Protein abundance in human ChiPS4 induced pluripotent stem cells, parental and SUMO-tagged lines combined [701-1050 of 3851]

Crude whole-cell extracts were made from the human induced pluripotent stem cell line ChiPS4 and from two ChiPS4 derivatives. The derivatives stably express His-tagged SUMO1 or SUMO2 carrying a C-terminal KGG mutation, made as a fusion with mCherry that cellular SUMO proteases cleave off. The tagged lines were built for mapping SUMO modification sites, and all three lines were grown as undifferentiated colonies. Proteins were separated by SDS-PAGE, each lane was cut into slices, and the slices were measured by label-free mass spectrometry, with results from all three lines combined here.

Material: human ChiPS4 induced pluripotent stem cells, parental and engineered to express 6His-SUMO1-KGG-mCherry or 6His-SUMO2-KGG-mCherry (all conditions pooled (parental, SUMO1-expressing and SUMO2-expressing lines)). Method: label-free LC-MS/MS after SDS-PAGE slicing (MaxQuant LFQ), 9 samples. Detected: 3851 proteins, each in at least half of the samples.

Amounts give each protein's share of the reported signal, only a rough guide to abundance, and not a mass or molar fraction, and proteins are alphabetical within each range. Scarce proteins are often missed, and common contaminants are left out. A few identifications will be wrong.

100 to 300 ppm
ABCF1 (ATP-binding cassette sub-family F member 1) [Q8NE71]; ACAA2 (3-ketoacyl-CoA thiolase, mitochondrial) [P42765]; ACACA (Acetyl-CoA carboxylase 1) [Q13085]; ACAT2 (Acetyl-CoA acetyltransferase, cytosolic) [Q9BWD1]; ACIN1 (Apoptotic chromatin condensation inducer in the nucleus) [Q9UKV3]; ACO2 (Aconitate hydratase, mitochondrial) [Q99798]; ACP1 (Low molecular weight phosphotyrosine protein phosphatase) [P24666]; ACTR3 (Actin-related protein 3) [P61158]; ADAR (Double-stranded RNA-specific adenosine deaminase) [P55265]; AGO1 (Protein argonaute-1) [Q9UL18]; AHNAK (Neuroblast differentiation-associated protein AHNAK) [Q09666]; AHSA1 (Activator of 90 kDa heat shock protein ATPase homolog 1) [O95433]; AIMP2 (Aminoacyl tRNA synthase complex-interacting multifunctional protein 2) [Q13155]; ALDH18A1 (Delta-1-pyrroline-5-carboxylate synthase) [P54886]; ALDH1B1 (Aldehyde dehydrogenase X, mitochondrial) [P30837]; ALPL (Alkaline phosphatase, tissue-nonspecific isozyme) [P05186]; ANP32B (Acidic leucine-rich nuclear phosphoprotein 32 family member B) [Q92688]; ANXA4 (Annexin A4) [P09525]; AP2A1 (AP-2 complex subunit alpha-1) [O95782]; ARCN1 (Coatomer subunit delta) [P48444]; ARF4 (ADP-ribosylation factor 4) [P18085]; ARHGAP1 (Rho GTPase-activating protein 1) [Q07960]; ARID3B (AT-rich interactive domain-containing protein 3B) [Q8IVW6]; ARL1 (ADP-ribosylation factor-like protein 1) [P40616]; ARL2 (ADP-ribosylation factor-like protein 2) [P36404]; ARPC5L (Actin-related protein 2/3 complex subunit 5-like protein) [Q9BPX5]; ASS1 (Argininosuccinate synthase) [P00966]; ATAD3A (ATPase family AAA domain-containing protein 3A) [Q9NVI7].
ATP5ME (ATP synthase F(0) complex subunit e, mitochondrial) [P56385]; ATP6V1A (V-type proton ATPase catalytic subunit A) [P38606]; ATP6V1E1 (V-type proton ATPase subunit E 1) [P36543]; BCAP31 (B-cell receptor-associated protein 31) [P51572]; BCAS2 (Pre-mRNA-splicing factor SPF27) [O75934]; BCLAF1 (Bcl-2-associated transcription factor 1) [Q9NYF8]; BLVRA (Biliverdin reductase A) [P53004]; BOLA2 (BolA-like protein 2) [Q9H3K6]; BUB3 (Mitotic checkpoint protein BUB3) [O43684]; BZW1 (eIF5-mimic protein 2) [Q7L1Q6]; CAPN1 (Calpain-1 catalytic subunit) [P07384]; CAPNS1 (Calpain small subunit 1) [P04632]; CARM1 (Histone-arginine methyltransferase CARM1) [Q86X55]; CARS1 (Cysteine--tRNA ligase, cytoplasmic) [P49589]; CASP3 (Caspase-3) [P42574]; CBX5 (Chromobox protein homolog 5) [P45973]; CCDC124 (Coiled-coil domain-containing protein 124) [Q96CT7]; CD2AP (CD2-associated protein) [Q9Y5K6]; CDC37 (Hsp90 co-chaperone Cdc37) [Q16543]; CDC5L (Cell division cycle 5-like protein) [Q99459]; CDH1 (Cadherin-1) [P12830]; CDV3 (Protein CDV3 homolog) [Q9UKY7]; CEBPZ (CCAAT/enhancer-binding protein zeta) [Q03701]; CGN (Cingulin) [Q9P2M7]; CHD4 (Chromodomain-helicase-DNA-binding protein 4) [Q14839]; CHORDC1 (Cysteine and histidine-rich domain-containing protein 1) [Q9UHD1]; CIRBP (Cold-inducible RNA-binding protein) [Q14011]; CLTA (Clathrin light chain A) [P09496].
CLUH (Clustered mitochondria protein homolog) [O75153]; CNN1 (Calponin-1) [P51911]; CNOT1 (CCR4-NOT transcription complex subunit 1) [A5YKK6]; COL18A1 (Collagen alpha-1(XVIII) chain) [P39060]; COPB2 (Coatomer subunit beta') [P35606]; COPE (Coatomer subunit epsilon) [O14579]; COPG1 (Coatomer subunit gamma-1) [Q9Y678]; COPS8 (COP9 signalosome complex subunit 8) [Q99627]; CORO1C (Coronin-1C) [Q9ULV4]; CORO7 (Coronin-7) [P57737]; COX5B (Cytochrome c oxidase subunit 5B, mitochondrial) [P10606]; CPSF6 (Cleavage and polyadenylation specificity factor subunit 6) [Q16630]; CRKL (Crk-like protein) [P46109]; CSRP2 (Cysteine and glycine-rich protein 2) [Q16527]; CTNND1 (Catenin delta-1) [O60716]; CTPS1 (CTP synthase 1) [P17812]; CUTA (Protein CutA) [O60888]; CYB5A (Cytochrome b5) [P00167]; CYB5B (Cytochrome b5 type B) [O43169]; CYB5R3 (NADH-cytochrome b5 reductase 3) [P00387]; CYC1 (Cytochrome c1, heme protein, mitochondrial) [P08574]; DCTPP1 (dCTP pyrophosphatase 1) [Q9H773]; DDAH1 (N(G),N(G)-dimethylarginine dimethylaminohydrolase 1) [O94760]; DDX18 (ATP-dependent RNA helicase DDX18) [Q9NVP1]; DDX42 (ATP-dependent RNA helicase DDX42) [Q86XP3]; DDX46 (Probable ATP-dependent RNA helicase DDX46) [Q7L014]; DEK (Protein DEK) [P35659]; DKC1 (H/ACA ribonucleoprotein complex subunit DKC1) [O60832].
DLD (Dihydrolipoyl dehydrogenase, mitochondrial) [P09622]; DNAJA1 (DnaJ homolog subfamily A member 1) [P31689]; DNAJA2 (DnaJ homolog subfamily A member 2) [O60884]; DNM1L (Dynamin-1-like protein) [O00429]; DNM2 (Dynamin-2) [P50570]; DNMT1 (DNA (cytosine-5)-methyltransferase 1) [P26358]; DPP3 (Dipeptidyl peptidase 3) [Q9NY33]; DPPA4 (Developmental pluripotency-associated protein 4) [Q7L190]; DRG1 (Developmentally-regulated GTP-binding protein 1) [Q9Y295]; DSC2 (Desmocollin-2) [Q02487]; DSG2 (Desmoglein-2) [Q14126]; DSP (Desmoplakin) [P15924]; DSTN (Destrin) [P60981]; ECH1 (Delta(3,5)-Delta(2,4)-dienoyl-CoA isomerase, mitochondrial) [Q13011]; EIF2A (Eukaryotic translation initiation factor 2A) [Q9BY44]; EIF3D (Eukaryotic translation initiation factor 3 subunit D) [O15371]; EIF3J (Eukaryotic translation initiation factor 3 subunit J) [O75822]; EIF3K (Eukaryotic translation initiation factor 3 subunit K) [Q9UBQ5]; EIF4E (Eukaryotic translation initiation factor 4E) [P06730]; EIF4G2 (Eukaryotic translation initiation factor 4 gamma 2) [P78344]; EIF5B (Eukaryotic translation initiation factor 5B) [O60841]; ELOB (Elongin-B) [Q15370]; ELOC (Elongin-C) [Q15369]; EMD (Emerin) [P50402]; EMG1 (Ribosomal RNA small subunit methyltransferase NEP1) [Q92979]; ENO2 (Gamma-enolase) [P09104]; EPB41L2 (Band 4.1-like protein 2) [O43491]; EPHX1 (Epoxide hydrolase 1) [P07099].
ESD (S-formylglutathione hydrolase) [P10768]; ETF1 (Eukaryotic peptide chain release factor subunit 1) [P62495]; ETFB (Electron transfer flavoprotein subunit beta) [P38117]; EWSR1 (RNA-binding protein EWS) [Q01844]; FARSA (Phenylalanine--tRNA ligase alpha subunit) [Q9Y285]; FARSB (Phenylalanine--tRNA ligase beta subunit) [Q9NSD9]; FDFT1 (Squalene synthase) [P37268]; FEN1 (Flap endonuclease 1) [P39748]; FH (Fumarate hydratase, mitochondrial) [P07954]; FKBP1A (Peptidyl-prolyl cis-trans isomerase FKBP1A) [P62942]; FTH1 (Ferritin heavy chain) [P02794]; FTL (Ferritin light chain) [P02792]; FUBP3 (Far upstream element-binding protein 3) [Q96I24]; FXR1 (RNA-binding protein FXR1) [P51114]; G3BP2 (Ras GTPase-activating protein-binding protein 2) [Q9UN86]; G6PD (Glucose-6-phosphate 1-dehydrogenase) [P11413]; GGCT (Gamma-glutamylcyclotransferase) [O75223]; GJA1 (Gap junction alpha-1 protein) [P17302]; GLDC (Glycine dehydrogenase (decarboxylating), mitochondrial) [P23378]; GLOD4 (Glyoxalase domain-containing protein 4) [Q9HC38]; GLUD1/GLUD2 (Glutamate dehydrogenase 1, mitochondrial) [P00367]; GLUL (Glutamine synthetase) [P15104]; GNAI2 (Guanine nucleotide-binding protein G(i) subunit alpha-2) [P04899]; GNB1 (Guanine nucleotide-binding protein G(I)/G(S)/G(T) subunit beta-1) [P62873]; GNPDA1 (Glucosamine-6-phosphate deaminase 1) [P46926]; GRHPR (Glyoxylate reductase/hydroxypyruvate reductase) [Q9UBQ7]; GRSF1 (G-rich sequence factor 1) [Q12849]; GSPT1 (Eukaryotic peptide chain release factor GTP-binding subunit ERF3A) [P15170].
GSTO1 (Glutathione S-transferase omega-1) [P78417]; GTF2F2 (General transcription factor IIF subunit 2) [P13984]; H1-4 (Histone H1.4) [P10412]; HACD3 (Very-long-chain (3R)-3-hydroxyacyl-CoA dehydratase 3) [Q9P035]; HADH (Hydroxyacyl-coenzyme A dehydrogenase, mitochondrial) [Q16836]; HADHA (Trifunctional enzyme subunit alpha, mitochondrial) [P40939]; HCFC1 (Host cell factor 1) [A6NEM2]; HDAC1 (Histone deacetylase 1) [Q13547]; HDGF (Hepatoma-derived growth factor) [P51858]; HEATR1 (HEAT repeat-containing protein 1) [Q9H583]; HELLS (Lymphoid-specific helicase) [Q9NRZ9]; HIGD1A (HIG1 domain family member 1A, mitochondrial) [Q9Y241]; HMOX1 (Heme oxygenase 1) [P09601]; HMOX2 (Heme oxygenase 2) [P30519]; HPRT1 (Hypoxanthine-guanine phosphoribosyltransferase) [P00492]; HSPA2 (Heat shock-related 70 kDa protein 2) [P54652]; IDI1 (Isopentenyl-diphosphate Delta-isomerase 1) [Q13907]; IGF2BP2 (Insulin-like growth factor 2 mRNA-binding protein 2) [Q9Y6M1]; IPO4 (Importin-4) [Q8TEX9]; IPO9 (Importin-9) [Q96P70]; ITGB1 (Integrin beta-1) [P05556]; JPT2 (Jupiter microtubule associated homolog 2) [Q9H910]; KIF5B (Kinesin-1 heavy chain) [P33176]; KTN1 (Kinectin) [Q86UP2]; LAMA1 (Laminin subunit alpha-1) [P25391]; LAMTOR1 (Ragulator complex protein LAMTOR1) [Q6IAA8]; LAP3 (Cytosol aminopeptidase) [P28838]; LARP1 (La-related protein 1) [Q6PKG0].
LMAN2 (Vesicular integral-membrane protein VIP36) [Q12907]; LONP1 (Lon protease homolog, mitochondrial) [P36776]; LRBA (Lipopolysaccharide-responsive and beige-like anchor protein) [P50851]; LSM3 (U6 snRNA-associated Sm-like protein LSm3) [P62310]; LSM8 (U6 snRNA-associated Sm-like protein LSm8) [O95777]; LYPLA1 (Acyl-protein thioesterase 1) [O75608]; LYPLA2 (Acyl-protein thioesterase 2) [O95372]; MAD2L1 (Mitotic spindle assembly checkpoint protein MAD2A) [Q13257]; MAGED2 (Melanoma-associated antigen D2) [Q9UNF1]; MANF (Mesencephalic astrocyte-derived neurotrophic factor) [P55145]; MARCKS (Myristoylated alanine-rich C-kinase substrate) [P29966]; MGST1 (Microsomal glutathione S-transferase 1) [P10620]; MLEC (Malectin) [Q14165]; MRPL1 (Large ribosomal subunit protein uL1m) [Q9BYD6]; MRTO4 (mRNA turnover protein 4 homolog) [Q9UKD2]; MTCH2 (Mitochondrial carrier homolog 2) [Q9Y6C9]; MTREX (Exosome RNA helicase MTR4) [P42285]; MYO1C (Unconventional myosin-Ic) [O00159]; NAA15 (N-alpha-acetyltransferase 15, NatA auxiliary subunit) [Q9BXJ9]; NAA50 (N-alpha-acetyltransferase 50) [Q9GZZ1]; NAMPT (Nicotinamide phosphoribosyltransferase) [P43490]; NAP1L4 (Nucleosome assembly protein 1-like 4) [Q99733]; NAPA (Alpha-soluble NSF attachment protein) [P54920]; NAT10 (RNA cytidine acetyltransferase) [Q9H0A0]; NAXE (NAD(P)H-hydrate epimerase) [Q8NCW5]; NDUFA13 (NADH dehydrogenase [ubiquinone] 1 alpha subcomplex subunit 13) [Q9P0J0]; NDUFA9 (NADH dehydrogenase [ubiquinone] 1 alpha subcomplex subunit 9, mitochondrial) [Q16795]; NDUFS1 (NADH-ubiquinone oxidoreductase 75 kDa subunit, mitochondrial) [P28331].
NHERF1 (Na(+)/H(+) exchange regulatory cofactor NHE-RF1) [O14745]; NIPSNAP1 (Protein NipSnap homolog 1) [Q9BPW8]; NLN (Neurolysin, mitochondrial) [Q9BYT8]; NOMO2/NOMO3 (BOS complex subunit NOMO2) [Q5JPE7]; NOP16 (Nucleolar protein 16) [Q9Y3C1]; NOP2 (28S rRNA (cytosine(4447)-C(5))-methyltransferase) [P46087]; NOP58 (Nucleolar protein 58) [Q9Y2X3]; NUDT1 (Oxidized purine nucleoside triphosphate hydrolase) [P36639]; NUMA1 (Nuclear mitotic apparatus protein 1) [Q14980]; NUP155 (Nuclear pore complex protein Nup155) [O75694]; NUP205 (Nuclear pore complex protein Nup205) [Q92621]; NUTF2 (Nuclear transport factor 2) [P61970]; OCIAD1 (OCIA domain-containing protein 1) [Q9NX40]; OCIAD2 (OCIA domain-containing protein 2) [Q56VL3]; PABPC4 (Polyadenylate-binding protein 4) [Q13310]; PABPN1/BCL2L2 (Polyadenylate-binding protein 2) [Q86U42]; PBDC1 (Protein PBDC1) [Q9BVG4]; PCK2 (Phosphoenolpyruvate carboxykinase [GTP], mitochondrial) [Q16822]; PCNP (PEST proteolytic signal-containing nuclear protein) [Q8WW12]; PDAP1 (28 kDa heat- and acid-stable phosphoprotein) [Q13442]; PDCD10 (Programmed cell death protein 10) [Q9BUL8]; PELP1 (Proline-, glutamic acid- and leucine-rich protein 1) [Q8IZL8]; PEPD (Xaa-Pro dipeptidase) [P12955]; PFDN2 (Prefoldin subunit 2) [Q9UHV9]; PFDN5 (Prefoldin subunit 5) [Q99471]; PFN2 (Profilin-2) [P35080]; PIN1 (Peptidyl-prolyl cis-trans isomerase NIMA-interacting 1) [Q13526]; PLIN2 (Perilipin-2) [Q99541].
PLIN3 (Perilipin-3) [O60664]; POLR2E (DNA-directed RNA polymerases I, II, and III subunit RPABC1) [P19388]; POLR2H (DNA-directed RNA polymerases I, II, and III subunit RPABC3) [P52434]; PPM1G (Protein phosphatase 1G) [O15355]; PPP1CB (Serine/threonine-protein phosphatase PP1-beta catalytic subunit) [P62140]; PPP1R12A (Protein phosphatase 1 regulatory subunit 12A) [O14974]; PPP5C (Serine/threonine-protein phosphatase 5) [P53041]; PPT1 (Palmitoyl-protein thioesterase 1) [P50897]; PRMT5 (Protein arginine N-methyltransferase 5) [O14744]; PSMD13 (26S proteasome non-ATPase regulatory subunit 13) [Q9UNM6]; PSMD5 (26S proteasome non-ATPase regulatory subunit 5) [Q16401]; PSMG1 (Proteasome assembly chaperone 1) [O95456]; PSPC1 (Paraspeckle component 1) [Q8WXF1]; PSPH (Phosphoserine phosphatase) [P78330]; PTBP2 (Polypyrimidine tract-binding protein 2) [Q9UKA9]; PTRH2 (Peptidyl-tRNA hydrolase 2, mitochondrial) [Q9Y3E5]; PUF60 (Poly(U)-binding-splicing factor PUF60) [Q9UHX1]; PYCR1 (Pyrroline-5-carboxylate reductase 1, mitochondrial) [P32322]; PYCR2 (Pyrroline-5-carboxylate reductase 2) [Q96C36]; PYM1 (Partner of Y14 and mago) [Q9BRP8]; RAB14 (Ras-related protein Rab-14) [P61106]; RAB18 (Ras-related protein Rab-18) [Q9NP72]; RAB1A (Ras-related protein Rab-1A) [P62820]; RAB5C (Ras-related protein Rab-5C) [P51148]; RAD23B (UV excision repair protein RAD23 homolog B) [P54727]; RBM3 (RNA-binding protein 3) [P98179]; RBM4 (RNA-binding protein 4) [Q9BWF3]; RBPMS2 (RNA-binding protein with multiple splicing 2) [Q6ZRY4].
RDH11 (Retinol dehydrogenase 11) [Q8TC12]; REXO2 (Oligoribonuclease, mitochondrial) [Q9Y3B8]; RHEB (GTP-binding protein Rheb) [Q15382]; RHOA (Transforming protein RhoA) [P61586]; RIDA (2-iminobutanoate/2-iminopropanoate deaminase) [P52758]; RIF1 (Telomere-associated protein RIF1) [Q5UIP0]; RPF2 (Ribosome production factor 2 homolog) [Q9H7B2]; RPL36 (Large ribosomal subunit protein eL36) [Q9Y3U8]; RPL7L1 (Ribosomal protein uL30-like) [Q6DKI1]; RPLP2 (Large ribosomal subunit protein P2) [P05387]; RPP30 (Ribonuclease P protein subunit p30) [P78346]; RRAS2 (Ras-related protein R-Ras2) [P62070]; RRM1 (Ribonucleoside-diphosphate reductase large subunit) [P23921]; RRP12 (RRP12-like protein) [Q5JTH9]; S100A10 (Protein S100-A10) [P60903]; SAE1 (SUMO-activating enzyme subunit 1) [Q9UBE0]; SAFB (Scaffold attachment factor B1) [Q15424]; SALL4 (Sal-like protein 4) [Q9UJQ4]; SEPHS1 (Selenide, water dikinase 1) [P49903]; SEPTIN11 (Septin-11) [Q9NVA2]; SF1 (Splicing factor 1) [Q15637]; SF3A3 (Splicing factor 3A subunit 3) [Q12874]; SF3B6 (Splicing factor 3B subunit 6) [Q9Y3B4]; SFXN1 (Sideroflexin-1) [Q9H9B4]; SGTA (Small glutamine-rich tetratricopeptide repeat-containing protein alpha) [O43765]; SKIC8 (Superkiller complex protein 8) [Q9GZS3]; SLC16A1 (Monocarboxylate transporter 1) [P53985]; SLC25A1 (Tricarboxylate transport protein, mitochondrial) [P53007].
SLC2A1 (Solute carrier family 2, facilitated glucose transporter member 1) [P11166]; SLC2A3/SLC2A14 (Solute carrier family 2, facilitated glucose transporter member 3) [P11169]; SMARCA4 (SWI/SNF-related matrix-associated actin-dependent regulator of chromatin subfamily A member 4) [P51532]; SMARCC1 (SWI/SNF complex subunit SMARCC1) [Q92922]; SMC1A (Structural maintenance of chromosomes protein 1A) [Q14683]; SMC2 (Structural maintenance of chromosomes protein 2) [O95347]; SMC4 (Structural maintenance of chromosomes protein 4) [Q9NTJ3]; SMS (Spermine synthase) [P52788]; SNRNP70 (U1 small nuclear ribonucleoprotein 70 kDa) [P08621]; SNRPB2 (U2 small nuclear ribonucleoprotein B'') [P08579]; SNRPG/SNRPGP15 (Small nuclear ribonucleoprotein G) [P62308]; SNU13 (NHP2-like protein 1) [P55769]; SNX12 (Sorting nexin-12) [Q9UMY4]; SNX3 (Sorting nexin-3) [O60493]; SOD1 (Superoxide dismutase [Cu-Zn]) [P00441]; SOD2 (Superoxide dismutase [Mn], mitochondrial) [P04179]; SPCS2 (Signal peptidase complex subunit 2) [Q15005]; SRM (Spermidine synthase) [P19623]; SRP9 (Signal recognition particle 9 kDa protein) [P49458]; SRRT (Serrate RNA effector molecule homolog) [Q9BXP5]; SRSF6 (Serine/arginine-rich splicing factor 6) [Q13247]; SSR1 (Translocon-associated protein subunit alpha) [P43307]; STOML2 (Stomatin-like protein 2, mitochondrial) [Q9UJZ1]; SUGT1 (Protein SGT1 homolog) [Q9Y2Z0]; TCOF1 (Treacle protein) [Q13428]; TFAM (Transcription factor A, mitochondrial) [Q00059]; TIMM44 (Mitochondrial import inner membrane translocase subunit TIM44) [O43615]; TJP2 (Tight junction protein 2) [Q9UDY2].
TMCO1 (Calcium load-activated calcium channel) [Q9UM00]; TMED9 (Transmembrane emp24 domain-containing protein 9) [Q9BVK6]; TMEM14C (Transmembrane protein 14C) [Q9P0S9]; TMEM33 (Transmembrane protein 33) [P57088]; TNKS1BP1 (182 kDa tankyrase-1-binding protein) [Q9C0C2]; TNPO1 (Transportin-1) [Q92973]; TNPO3 (Transportin-3) [Q9Y5L0]; TOMM20 (Mitochondrial import receptor subunit TOM20 homolog) [Q15388]; TOP1 (DNA topoisomerase 1) [P11387]; TOP2B (DNA topoisomerase 2-beta) [Q02880]; TPD52 (Tumor protein D52) [P55327]; TRA2B (Transformer-2 protein homolog beta) [P62995]; TRMT112 (Multifunctional methyltransferase subunit TRM112-like protein) [Q9UI30]; TUBB2A (Tubulin beta-2A chain) [Q13885]; TXNDC12 (Thioredoxin domain-containing protein 12) [O95881]; TXNRD1 (Thioredoxin reductase 1, cytoplasmic) [Q16881]; U2AF2 (Splicing factor U2AF 65 kDa subunit) [P26368]; U2SURP (U2 snRNP-associated SURP motif-containing protein) [O15042]; UBA2 (SUMO-activating enzyme subunit 2) [Q9UBT2]; UBAP2L (Ubiquitin-associated protein 2-like) [Q14157]; UBE2C (Ubiquitin-conjugating enzyme E2 C) [O00762]; UBE2S (Ubiquitin-conjugating enzyme E2 S) [Q16763]; UBE2V1 (Ubiquitin-conjugating enzyme E2 variant 1) [Q13404]; UGDH (UDP-glucose 6-dehydrogenase) [O60701]; UGGT1 (UDP-glucose:glycoprotein glucosyltransferase 1) [Q9NYU2]; UMPS (Uridine 5'-monophosphate synthase) [P11172]; UQCRC1 (Cytochrome b-c1 complex subunit 1, mitochondrial) [P31930]; UQCRC2 (Cytochrome b-c1 complex subunit 2, mitochondrial) [P22695].
UQCRFS1/UQCRFS1P1 (Cytochrome b-c1 complex subunit Rieske, mitochondrial) [P47985]; USP10 (Ubiquitin carboxyl-terminal hydrolase 10) [Q14694]; USP14 (Ubiquitin carboxyl-terminal hydrolase 14) [P54578]; USP7 (Ubiquitin carboxyl-terminal hydrolase 7) [Q93009]; UTF1 (Undifferentiated embryonic cell transcription factor 1) [Q5T230]; VAPB (Vesicle-associated membrane protein-associated protein B/C) [O95292]; VASP (Vasodilator-stimulated phosphoprotein) [P50552]; VPS35 (Vacuolar protein sorting-associated protein 35) [Q96QK1]; VSNL1 (Visinin-like protein 1) [P62760]; WDHD1 (WD repeat and HMG-box DNA-binding protein 1) [O75717]; XPO5 (Exportin-5) [Q9HAV4]; XRN2 (5'-3' exoribonuclease 2) [Q9H0D6]; YBX3 (Y-box-binding protein 3) [P16989]; ZYX (Zyxin) [Q15942].